**STP1 – Transcription factor STP1 in Saccharomyces cerevisiae**

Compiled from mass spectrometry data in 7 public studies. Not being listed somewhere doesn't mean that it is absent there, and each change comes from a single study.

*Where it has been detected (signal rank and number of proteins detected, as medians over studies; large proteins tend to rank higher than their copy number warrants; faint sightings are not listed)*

cultured cells; rank 2200 of 3200 (1 study)

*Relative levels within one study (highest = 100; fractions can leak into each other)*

fractions of cultured cells: ER membranes, Rtn1 immunoisolation 100, carbonate-washed membranes 26, crude membranes 19, whole 15

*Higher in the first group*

2 h recovery vs YPE growth, wild type, in Saccharomyces cerevisiae cells: 2.3-fold (n=3)

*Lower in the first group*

Zeocin vs untreated, in wild-type cells, in chromatin fraction of alpha-factor G1-arrested Saccharomyces cerevisiae cells: 2.3-fold (n=3)
2 h glycerol at 37°C vs glucose, wild type, in Saccharomyces cerevisiae BY4741 cells: 2.7-fold (n=4)

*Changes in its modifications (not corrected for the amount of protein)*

S108 phosphorylation (Q00947): nitrogen starvation vs exponential growth, wild type, in Saccharomyces cerevisiae wild-type cells grown in synthetic dextrose complete medium: 21-fold lower (n=6)
S136 phosphorylation (Q00947): nitrogen starvation vs exponential growth, wild type, in Saccharomyces cerevisiae wild-type cells grown in synthetic dextrose complete medium: 2.7-fold lower (n=6)
S137 phosphorylation (Q00947): nitrogen starvation vs exponential growth, wild type, in Saccharomyces cerevisiae wild-type cells grown in synthetic dextrose complete medium: 7.5-fold lower (n=6)
S140 phosphorylation (Q00947): nitrogen starvation vs exponential growth, wild type, in Saccharomyces cerevisiae wild-type cells grown in synthetic dextrose complete medium: 11-fold lower (n=6)
S297 phosphorylation (Q00947): nitrogen starvation vs exponential growth, wild type, in Saccharomyces cerevisiae wild-type cells grown in synthetic dextrose complete medium: 5.4-fold lower (n=6)
S64 phosphorylation (Q00947): rapamycin for 1 h vs untreated, in npr1 deletion cells, in Saccharomyces cerevisiae cells grown in synthetic dextrose complete medium: 1.6-fold lower (n=3)
T145 phosphorylation (Q00947): nitrogen starvation vs exponential growth, wild type, in Saccharomyces cerevisiae wild-type cells grown in synthetic dextrose complete medium: 2.9-fold lower (n=6)